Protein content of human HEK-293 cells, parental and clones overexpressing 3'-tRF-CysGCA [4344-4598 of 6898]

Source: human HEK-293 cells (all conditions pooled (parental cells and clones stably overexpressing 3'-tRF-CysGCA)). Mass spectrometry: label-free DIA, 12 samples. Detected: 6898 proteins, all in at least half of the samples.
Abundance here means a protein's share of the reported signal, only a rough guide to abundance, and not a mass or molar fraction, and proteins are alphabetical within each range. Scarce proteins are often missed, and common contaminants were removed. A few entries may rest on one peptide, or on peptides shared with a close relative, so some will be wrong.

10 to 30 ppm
  ABT1 (Activator of basal transcription 1) [Q9ULW3]
  ACBD6 (Acyl-CoA-binding domain-containing protein 6) [Q9BR61]
  ACTR6 (Actin-related protein 6) [Q9GZN1]
  ADI1 (Acireductone dioxygenase) [Q9BV57]
  AFTPH (Aftiphilin) [Q6ULP2]
  AKAP9 (A-kinase anchor protein 9) [Q99996]
  ALAD (Delta-aminolevulinic acid dehydratase) [P13716]
  ALG11 (GDP-Man:Man(3)GlcNAc(2)-PP-Dol alpha-1,2-mannosyltransferase) [Q2TAA5]
  ALG9 (Alpha-1,2-mannosyltransferase ALG9) [Q9H6U8]
  ALKBH4 (Alpha-ketoglutarate-dependent dioxygenase alkB homolog 4) [Q9NXW9]
  ANAPC10 (Anaphase-promoting complex subunit 10) [Q9UM13]
  ANAPC2 (Anaphase-promoting complex subunit 2) [Q9UJX6]
  AP4B1 (AP-4 complex subunit beta-1) [Q9Y6B7]
  APOBEC3D/APOBEC3F/APOBEC3C (DNA dC->dU-editing enzyme APOBEC-3D) [Q96AK3]
  ARAP1 (Arf-GAP with Rho-GAP domain, ANK repeat and PH domain-containing protein 1) [Q96P48]
  ARG2 (Arginase-2, mitochondrial) [P78540]
  ARPIN (Arpin) [Q7Z6K5]
  ASCC1 (Activating signal cointegrator 1 complex subunit 1) [Q8N9N2]
  ATG5 (Autophagy protein 5) [Q9H1Y0]
  ATL1 (Atlastin-1) [Q8WXF7]
  ATXN7L3B (Ataxin-7-like protein 3B) [Q96GX2]
  B4GAT1 (Beta-1,4-glucuronyltransferase 1) [O43505]
  BCAS3 (BCAS3 microtubule associated cell migration factor) [Q9H6U6]
  BECN1 (Beclin-1) [Q14457]
  BOD1L1 (Biorientation of chromosomes in cell division protein 1-like 1) [Q8NFC6]
  BUD13 (BUD13 homolog) [Q9BRD0]
  C18orf32 (UPF0729 protein C18orf32) [Q8TCD1]
  CAMSAP1 (Calmodulin-regulated spectrin-associated protein 1) [Q5T5Y3]
  CARNMT1 (Carnosine N-methyltransferase) [Q8N4J0]
  CBFB (Core-binding factor subunit beta) [Q13951]
  CCDC91 (Coiled-coil domain-containing protein 91) [Q7Z6B0]
  CCNH (Cyclin-H) [P51946]
  CCNL1 (Cyclin-L1) [Q9UK58]
  CD320 (CD320 antigen) [Q9NPF0]
  CD55 (Complement decay-accelerating factor) [P08174]
  CDCA7L (Cell division cycle-associated 7-like protein) [Q96GN5]
  CDK17/CDK16 (Cyclin-dependent kinase 17) [Q00537]
  CDK5RAP1 (Mitochondrial tRNA methylthiotransferase CDK5RAP1) [Q96SZ6]
  CENPH (Centromere protein H) [Q9H3R5]
  CFAP36 (Cilia- and flagella-associated protein 36) [Q96G28]
  CGN (Cingulin) [Q9P2M7]
  CHMP4C (Charged multivesicular body protein 4c) [Q96CF2]
  CIZ1 (Cip1-interacting zinc finger protein) [Q9ULV3]
  CLP1 (Polyribonucleotide 5'-hydroxyl-kinase Clp1) [Q92989]
  CMSS1 (Protein CMSS1) [Q9BQ75]
  COG1 (Conserved oligomeric Golgi complex subunit 1) [Q8WTW3]
  COPRS (Coordinator of PRMT5 and differentiation stimulator) [Q9NQ92]
  COX7A2L (Cytochrome c oxidase subunit 7A2-like, mitochondrial) [O14548]
  CSNK1D (Casein kinase I isoform delta) [P48730]
  CTDP1 (RNA polymerase II subunit A C-terminal domain phosphatase) [Q9Y5B0]
  CUL4A (Cullin-4A) [Q13619]
  CUL7 (Cullin-7) [Q14999]
  DCTN6 (Dynactin subunit 6) [O00399]
  DCUN1D4/DCUN1D5 (DCN1-like protein 4) [Q92564]
  DDAH2 (Putative hydrolase DDAH2) [O95865]
  DDX59 (Probable ATP-dependent RNA helicase DDX59) [Q5T1V6]
  DNAJB7/DNAJB3/DNAJB6 (DnaJ homolog subfamily B member 7) [Q7Z6W7]
  DOCK1 (Dedicator of cytokinesis protein 1) [Q14185]
  DPY30 (Protein dpy-30 homolog) [Q9C005]
  DRAM2 (DNA damage-regulated autophagy modulator protein 2) [Q6UX65]
  DYNLT3 (Dynein light chain Tctex-type 3) [P51808]
  ELP2 (Elongator complex protein 2) [Q6IA86]
  ENPP4 (Bis(5'-adenosyl)-triphosphatase ENPP4) [Q9Y6X5]
  EPN2 (Epsin-2) [O95208]
  EXOC6B (Exocyst complex component 6B) [Q9Y2D4]
  FAHD2A (Oxaloacetate tautomerase FAHD2A, mitochondrial) [Q96GK7]
  FAM111B (Serine protease FAM111B) [Q6SJ93]
  FARS2 (Phenylalanine--tRNA ligase, mitochondrial) [O95363]
  FBXL18 (F-box/LRR-repeat protein 18) [Q96ME1]
  FIGNL1 (Fidgetin-like protein 1) [Q6PIW4]
  FRYL (Protein furry homolog-like) [O94915]
  FTSJ1 (tRNA (cytidine(32)/guanosine(34)-2'-O)-methyltransferase) [Q9UET6]
  GALNT12 (Polypeptide N-acetylgalactosaminyltransferase 12) [Q8IXK2]
  GATC (Glutamyl-tRNA(Gln) amidotransferase subunit C, mitochondrial) [O43716]
  GIPC2 (PDZ domain-containing protein GIPC2) [Q8TF65]
  GLE1 (mRNA export factor GLE1) [Q53GS7]
  GNG4 (Guanine nucleotide-binding protein G(I)/G(S)/G(O) subunit gamma-4) [P50150]
  GNL2 (Nucleolar GTP-binding protein 2) [Q13823]
  GPATCH11 (G patch domain-containing protein 11) [Q8N954]
  GRK2/GRK3 (Beta-adrenergic receptor kinase 1) [P25098]
  GTF2A1 (Transcription initiation factor IIA subunit 1) [P52655]
  GTF2E1 (General transcription factor IIE subunit 1) [P29083]
  HEATR6 (HEAT repeat-containing protein 6) [Q6AI08]
  HIGD2A (HIG1 domain family member 2A, mitochondrial) [Q9BW72]
  HIP1R (Huntingtin-interacting protein 1-related protein) [O75146]
  HMCES (Abasic site processing protein HMCES) [Q96FZ2]
  HSBP1 (Heat shock factor-binding protein 1) [O75506]
  HSF1 (Heat shock factor protein 1) [Q00613]
  ILRUN (Protein ILRUN) [Q9H6K1]
  INTS11 (Integrator complex subunit 11) [Q5TA45]
  INTS8 (Integrator complex subunit 8) [Q75QN2]
  ISCA2 (Iron-sulfur cluster assembly 2 homolog, mitochondrial) [Q86U28]
  ITFG1 (T-cell immunomodulatory protein) [Q8TB96]
  ITSN1 (Intersectin-1) [Q15811]
  JADE3/JADE1 (Protein Jade-3) [Q92613]
  JUN (Transcription factor Jun) [P05412]
  KAT8/KAT7/KAT6B (Histone acetyltransferase KAT8) [Q9H7Z6]
  KIAA1217 (Sickle tail protein homolog) [Q5T5P2]
  KIF3B (Kinesin-like protein KIF3B) [O15066]
  KLHDC4 (Kelch domain-containing protein 4) [Q8TBB5]
  LAMB2 (Laminin subunit beta-2) [P55268]
  LARP7 (La-related protein 7) [Q4G0J3]
  LDB1 (LIM domain-binding protein 1) [Q86U70]
  LEPROTL1 (Leptin receptor overlapping transcript-like 1) [O95214]
  LGALS8 (Galectin-8) [O00214]
  LLGL2 (LLGL scribble cell polarity complex component 2) [Q6P1M3]
  LSM12 (Protein LSM12) [Q3MHD2]
  LYRM4 (LYR motif-containing protein 4) [Q9HD34]
  MAN2C1 (Alpha-mannosidase 2C1) [Q9NTJ4]
  MAP7D3 (MAP7 domain-containing protein 3) [Q8IWC1]
  MAPK13 (Mitogen-activated protein kinase 13) [O15264]
  MBP (Myelin basic protein) [P02686]
  MCCC1 (Methylcrotonoyl-CoA carboxylase subunit alpha, mitochondrial) [Q96RQ3]
  MEAK7 (MTOR-associated protein MEAK7) [Q6P9B6]
  MED12 (Mediator of RNA polymerase II transcription subunit 12) [Q93074]
  MED14 (Mediator of RNA polymerase II transcription subunit 14) [O60244]
  MED20 (Mediator of RNA polymerase II transcription subunit 20) [Q9H944]
  MED23 (Mediator of RNA polymerase II transcription subunit 23) [Q9ULK4]
  MED27 (Mediator of RNA polymerase II transcription subunit 27) [Q6P2C8]
  MICU2 (Calcium uptake protein 2, mitochondrial) [Q8IYU8]
  MIS12 (Protein MIS12 homolog) [Q9H081]
  MRFAP1 (MORF4 family-associated protein 1) [Q9Y605]
  MRPL14 (Large ribosomal subunit protein uL14m) [Q6P1L8]
  MRPL49 (Large ribosomal subunit protein mL49) [Q13405]
  MTMR6 (Phosphatidylinositol-3,5-bisphosphate 3-phosphatase MTMR6) [Q9Y217]
  MYO5A (Unconventional myosin-Va) [Q9Y4I1]
  NAA40 (N-alpha-acetyltransferase 40) [Q86UY6]
  NAPG (Gamma-soluble NSF attachment protein) [Q99747]
  NEK7 (Serine/threonine-protein kinase Nek7) [Q8TDX7]
  NEMF (Ribosome quality control complex subunit NEMF) [O60524]
  NGRN (Neugrin) [Q9NPE2]
  NIFK (MKI67 FHA domain-interacting nucleolar phosphoprotein) [Q9BYG3]
  NKAPL/NKAP (NKAP-like protein) [Q5M9Q1]
  NOA1 (Nitric oxide-associated protein 1) [Q8NC60]
  NOP9 (Nucleolar protein 9) [Q86U38]
  NR2C2AP (Nuclear receptor 2C2-associated protein) [Q86WQ0]
  NSD3 (Histone-lysine N-methyltransferase NSD3) [Q9BZ95]
  NUDT16L1 (Tudor-interacting repair regulator protein) [Q9BRJ7]
  OBSL1 (Obscurin-like protein 1) [O75147]
  OPA3 (Optic atrophy 3 protein) [Q9H6K4]
  ORC4 (Origin recognition complex subunit 4) [O43929]
  OTUD7A/OTUD7B (OTU domain-containing protein 7A) [Q8TE49]
  OTULIN (Ubiquitin thioesterase otulin) [Q96BN8]
  PALS1 (Protein PALS1) [Q8N3R9]
  PARD3 (Partitioning defective 3 homolog) [Q8TEW0]
  PCGF5 (Polycomb group RING finger protein 5) [Q86SE9]
  PCNT (Pericentrin) [O95613]
  PCYT1A (Choline-phosphate cytidylyltransferase A) [P49585]
  PDF (Peptide deformylase, mitochondrial) [Q9HBH1]
  PERP (p53 apoptosis effector related to PMP-22) [Q96FX8]
  PHC1 (Polyhomeotic-like protein 1) [P78364]
  PHF23 (PHD finger protein 23) [Q9BUL5]
  PI4KB (Phosphatidylinositol 4-kinase beta) [Q9UBF8]
  PIAS4 (E3 SUMO-protein ligase PIAS4) [Q8N2W9]
  PIGW (Glucosaminyl-phosphatidylinositol-acyltransferase PIGW) [Q7Z7B1]
  PLA2G15 (Lysosomal phospholipase A and acyltransferase) [Q8NCC3]
  PLCB1 (1-phosphatidylinositol 4,5-bisphosphate phosphodiesterase beta-1) [Q9NQ66]
  PMS2 (Mismatch repair endonuclease PMS2) [P54278]
  PNPO (Pyridoxine-5'-phosphate oxidase) [Q9NVS9]
  POLR1E (DNA-directed RNA polymerase I subunit RPA49) [Q9GZS1]
  POMGNT2 (Protein O-linked-mannose beta-1,4-N-acetylglucosaminyltransferase 2) [Q8NAT1]
  PPIL2 (RING-type E3 ubiquitin-protein ligase PPIL2) [Q13356]
  PPP1R13L (RelA-associated inhibitor) [Q8WUF5]
  PRNP (Major prion protein) [P04156]
  PTEN (Phosphatidylinositol 3,4,5-trisphosphate 3-phosphatase and dual-specificity protein phosphatase PTEN) [P60484]
  PTGR2 (Prostaglandin reductase 2) [Q8N8N7]
  PYGM/PYGB (Glycogen phosphorylase, muscle form) [P11217]
  RAB12 (Ras-related protein Rab-12) [Q6IQ22]
  RAP2C (Ras-related protein Rap-2c) [Q9Y3L5]
  RBBP6 (E3 ubiquitin-protein ligase RBBP6) [Q7Z6E9]
  RBM5 (RNA-binding protein 5) [P52756]
  RFX1/RFX2/RFX3 (MHC class II regulatory factor RFX1) [P22670]
  RIPK1 (Receptor-interacting serine/threonine-protein kinase 1) [Q13546]
  RNF14 (E3 ubiquitin-protein ligase RNF14) [Q9UBS8]
  RNF31 (E3 ubiquitin-protein ligase RNF31) [Q96EP0]
  RPL36AL (Ribosomal protein eL42-like) [Q969Q0]
  RPL7L1 (Ribosomal protein uL30-like) [Q6DKI1]
  RPUSD3 (Mitochondrial mRNA pseudouridine synthase RPUSD3) [Q6P087]
  RRP1 (Ribosomal RNA processing protein 1 homolog A) [P56182]
  RRP7A (Ribosomal RNA-processing protein 7 homolog A) [Q9Y3A4]
  RSF1 (Remodeling and spacing factor 1) [Q96T23]
  RUSF1 (RUS family member 1) [Q96GQ5]
  SAP130 (Histone deacetylase complex subunit SAP130) [Q9H0E3]
  SAP30 (Histone deacetylase complex subunit SAP30) [O75446]
  SDF2L1 (Stromal cell-derived factor 2-like protein 1) [Q9HCN8]
  SELENOT (Thioredoxin reductase-like selenoprotein T) [P62341]
  SERF2 (Small EDRK-rich factor 2) [P84101]
  SHISA2 (Protein shisa-2 homolog) [Q6UWI4]
  SHKBP1 (SH3KBP1-binding protein 1) [Q8TBC3]
  SIRT5 (NAD-dependent protein deacylase sirtuin-5, mitochondrial) [Q9NXA8]
  SLAIN2 (SLAIN motif-containing protein 2) [Q9P270]
  SLC25A22 (Mitochondrial glutamate carrier 1) [Q9H936]
  SLC38A1 (Sodium-coupled neutral amino acid symporter 1) [Q9H2H9]
  SLC4A2 (Anion exchange protein 2) [P04920]
  SLC7A6/SLC7A7/SLC7A5 (Y+L amino acid transporter 2) [Q92536]
  SNAP47 (Synaptosomal-associated protein 47) [Q5SQN1]
  SQOR (Sulfide:quinone oxidoreductase, mitochondrial) [Q9Y6N5]
  STAG1 (Cohesin subunit SA-1) [Q8WVM7]
  STEAP3 (Metalloreductase STEAP3) [Q658P3]
  STIM1 (Stromal interaction molecule 1) [Q13586]
  STK4 (Serine/threonine-protein kinase 4) [Q13043]
  STX16 (Syntaxin-16) [O14662]
  SUN1 (SUN domain-containing protein 1) [O94901]
  SYNE1/SYNE2 (Nesprin-1) [Q8NF91]
  TARBP1 (tRNA (guanosine(18)-2'-O)-methyltransferase TARBP1) [Q13395]
  TBCEL (Tubulin-specific chaperone cofactor E-like protein) [Q5QJ74]
  TBPL2/TBP (TATA box-binding protein-like 2) [Q6SJ96]
  TMED3 (Transmembrane emp24 domain-containing protein 3) [Q9Y3Q3]
  TMEM123 (Porimin) [Q8N131]
  TMEM126A (Transmembrane protein 126A) [Q9H061]
  TMEM179B (Transmembrane protein 179B) [Q7Z7N9]
  TMEM223 (Transmembrane protein 223) [A0PJW6]
  TMEM68 (DGAT1/2-independent enzyme synthesizing storage lipids) [Q96MH6]
  TMEM9B/TMEM9 (Transmembrane protein 9B) [Q9NQ34]
  TMT1B (Thiol S-methyltransferase TMT1B) [Q6UX53]
  TNFRSF10A (Tumor necrosis factor receptor superfamily member 10A) [O00220]
  TNRC6B (Trinucleotide repeat-containing gene 6B protein) [Q9UPQ9]
  TOR1B (Torsin-1B) [O14657]
  TRAFD1 (TRAF-type zinc finger domain-containing protein 1) [O14545]
  TRAM1 (Translocating chain-associated membrane protein 1) [Q15629]
  TRAPPC6B (Trafficking protein particle complex subunit 6B) [Q86SZ2]
  TRAPPC9 (Trafficking protein particle complex subunit 9) [Q96Q05]
  TRIM4 (E3 ubiquitin-protein ligase TRIM4) [Q9C037]
  TRPT1 (tRNA 2'-phosphotransferase 1) [Q86TN4]
  TSC22D2 (TSC22 domain family protein 2) [O75157]
  TSEN34 (tRNA-splicing endonuclease subunit Sen34) [Q9BSV6]
  TSSC4 (U5 small nuclear ribonucleoprotein TSSC4) [Q9Y5U2]
  TTC38 (Tetratricopeptide repeat protein 38) [Q5R3I4]
  TTC7B (Tetratricopeptide repeat protein 7B) [Q86TV6]
  TXNDC9 (Thioredoxin domain-containing protein 9) [O14530]
  UGCG (Ceramide glucosyltransferase) [Q16739]
  ULBP2 (UL16-binding protein 2) [Q9BZM5]
  UPF3B (Regulator of nonsense transcripts 3B) [Q9BZI7]
  USP13 (Ubiquitin carboxyl-terminal hydrolase 13) [Q92995]
  USP27X/USP22 (Ubiquitin carboxyl-terminal hydrolase 27) [A6NNY8]
  USP33 (Ubiquitin carboxyl-terminal hydrolase 33) [Q8TEY7]
  USP4 (Ubiquitin carboxyl-terminal hydrolase 4) [Q13107]
  UTP25 (U3 small nucleolar RNA-associated protein 25 homolog) [Q68CQ4]
  VASP (Vasodilator-stimulated phosphoprotein) [P50552]
  VMA12 (Vacuolar ATPase assembly protein VMA12) [Q8N511]
  WDR37 (WD repeat-containing protein 37) [Q9Y2I8]
  WDR62 (WD repeat-containing protein 62) [O43379]
  XPO6 (Exportin-6) [Q96QU8]
  XXYLT1 (Xyloside xylosyltransferase 1) [Q8NBI6]
  YTHDF1/YTHDF2 (YTH domain-containing family protein 1) [Q9BYJ9]
  ZBTB8OS (Protein archease) [Q8IWT0]
  ZC3H13 (Zinc finger CCCH domain-containing protein 13) [Q5T200]
  ZCCHC17 (Zinc finger CCHC domain-containing protein 17) [Q9NP64]
  ZFHX4 (Zinc finger homeobox protein 4) [Q86UP3]
  ZMYND8 (MYND-type zinc finger-containing chromatin reader ZMYND8) [Q9ULU4]
  ZNF148 (Zinc finger protein 148) [Q9UQR1]
  ZNF223/ZNF112/ZNF155/… (Zinc finger protein 223) [Q9UK11]
  ZNF277 (Zinc finger protein 277) [Q9NRM2]
  ZNF346 (Zinc finger protein 346) [Q9UL40]
  ZNF579 (Zinc finger protein 579) [Q8NAF0]